Proteins captured by the TRAK RNA probe from differentiated mouse CAD cell lysate, compared with a luciferase (FLUC) control RNA

RNA probes were transcribed in vitro, labelled at the 3′ end with desthiobiotin and immobilised on streptavidin beads. They were then incubated with lysate from serum-starved, neuron-like mouse CAD cells. Proteins retained by a probe designated TRAK were compared with those retained by a control probe designated FLUC, probably firefly luciferase RNA. The work aimed to identify RNA-binding proteins that could help steer transcripts into neurites.

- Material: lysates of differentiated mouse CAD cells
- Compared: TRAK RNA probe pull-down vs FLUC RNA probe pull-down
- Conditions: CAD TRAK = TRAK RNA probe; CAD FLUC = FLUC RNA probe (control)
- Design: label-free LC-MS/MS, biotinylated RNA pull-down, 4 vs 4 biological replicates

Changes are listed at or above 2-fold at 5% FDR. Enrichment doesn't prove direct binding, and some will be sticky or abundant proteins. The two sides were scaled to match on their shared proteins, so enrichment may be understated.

Of 1968 proteins compared, 27 were enriched.

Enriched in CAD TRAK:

| gene | description | factor | replicates agreeing |
| --- | --- | --- | --- |
| Snrnp70 | U1 small nuclear ribonucleoprotein 70 kDa | 9.5x | 4/4 |
| Rack1 | Small ribosomal subunit protein RACK1 | 6.9x | 4/4 |
| Snrpg | Small nuclear ribonucleoprotein G | 6.8x | 4/4 |
| Pycr2 | Pyrroline-5-carboxylate reductase 2 | 6.1x | 4/4 |
| Snrpf | Small nuclear ribonucleoprotein F | 5.6x | 4/4 |
| Hnrnpa2b1 | Heterogeneous nuclear ribonucleoproteins A2/B1 | 4.4x | 4/4 |
| Qki | KH domain-containing RNA-binding protein QKI | 4.3x | 4/4 |
| Msi1 | RNA-binding protein Musashi homolog 1 | 4.3x | 4/4 |
| Hnrnph1 | Heterogeneous nuclear ribonucleoprotein H | 4.1x | 4/4 |
| Msi2 | RNA-binding protein Musashi homolog 2 | 4x | 4/4 |
| Hnrnpa1 | Heterogeneous nuclear ribonucleoprotein A1 | 3.4x | 4/4 |
| Tars2 | Threonine--tRNA ligase, mitochondrial | 3.4x | 4/4 |
| Hnrnpa3 | Heterogeneous nuclear ribonucleoprotein A3 | 3.4x | 4/4 |
| Rpsa | Small ribosomal subunit protein uS2 | 3.4x | 4/4 |
| Grsf1 | G-rich sequence factor 1 | 3.2x | 4/4 |
| Rps18 | Small ribosomal subunit protein uS13 | 3.2x | 4/4 |
| Srsf2 | Serine/arginine-rich splicing factor 2 | 3.1x | 4/4 |
| Rps19 | Small ribosomal subunit protein eS19 | 3x | 4/4 |
| Larp7 | La-related protein 7 | 3x | 4/4 |
| Celf1 | CUGBP Elav-like family member 1 | 2.9x | 4/4 |
| Rps16 | Small ribosomal subunit protein uS9 | 2.9x | 4/4 |
| Rps28 | Small ribosomal subunit protein eS28 | 2.9x | 4/4 |
| Snrpd2 | Small nuclear ribonucleoprotein Sm D2 | 2.7x | 4/4 |
| Cpsf6 | Cleavage and polyadenylation specificity factor subunit 6 | 2.7x | 4/4 |
| Mepce | 7SK snRNA methylphosphate capping enzyme | 2.6x | 4/4 |
| Nudt21 | Cleavage and polyadenylation specificity factor subunit 5 | 2.5x | 4/4 |
| Rps25 | Small ribosomal subunit protein eS25 | 2.2x | 4/4 |

The U1 snRNP protein Snrnp70, Rack1 and the Sm core proteins Snrpg and Snrpf lead the list, together with the KH-domain protein Qki, Musashi 1 and 2, and Celf1. The 7SK snRNP factors Larp7 and Mepce are also enriched, as are several small-subunit ribosomal proteins. Pull-downs from whole lysate also capture proteins that bind indirectly through complexes, so not every enriched protein necessarily contacts the probe itself.